## ribE, 6,7-dimethyl-8-ribityllumazine synthase, Escherichia coli [P61714]

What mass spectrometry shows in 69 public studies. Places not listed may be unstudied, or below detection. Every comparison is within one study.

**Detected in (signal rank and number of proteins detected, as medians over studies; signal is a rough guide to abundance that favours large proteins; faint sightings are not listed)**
* cultured cells (Escherichia coli with Escherichia phage hildybeyeler) [rank 220 of 2400 (1 study)]
* cultured cells (Escherichia coli with Piromyces finnis) [rank 240 of 1600 (1 study)]
* cultured cells [rank 310 of 1600 (61 studies, middle half 230 to 500)]
* cultured cells (Escherichia coli with Eggerthella lenta) [rank 320 of 1300 (1 study)]
* adhered cells [rank 390 of 1000 (1 study)]
* cultured cells (Escherichia coli with Escherichia virus T7) [rank 640 of 2700 (1 study)]
* biofilm [rank 940 of 2100 (2 studies, 450 to 1400)]

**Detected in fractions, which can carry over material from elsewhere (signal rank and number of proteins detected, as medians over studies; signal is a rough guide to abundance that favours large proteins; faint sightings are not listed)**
* cultured cells, soluble high molecular weight fraction [rank 79 of 1800 (1 study)]
* cultured cells, soluble fraction [rank 190 of 2100 (1 study)]
* cultured cells, extracellular vesicles [rank 140 of 750 (1 study)]
* cultured cells, inclusion bodies [rank 260 of 1100 (1 study)]
* cultured cells, insoluble fraction [rank 480 of 2100 (1 study)]

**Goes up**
* Escherichia coli MG1655 cells grown in LB; dnaKJ deletion vs wild type: 2.1x (n=2)
* Escherichia coli MG1655 cells grown in LB; dnaKJ and lon deletion vs wild type: 2.6x (n=2)
* Escherichia coli K-12 cells growing in LB; 90 min outgrowth vs stationary phase (0 min): 2.6x (n=2)
* Escherichia coli K-12 DH5α cells grown in M9LB medium; exponential phase vs lag phase: 1.4x (n=3)
* Escherichia coli K-12 MG1655 cells grown in Gutnick minimal medium and nitrogen-starved for 24 h; sdsR deletion vs wild type: 1.3x (n=3)

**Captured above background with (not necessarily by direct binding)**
* pull-downs from Escherichia coli MG1655 lysate with immobilized DXPS-ABP 1 adducts; DXPS-ABP 1 adduct pull-down vs biotin control: 5.5x (n=3, technical repeats)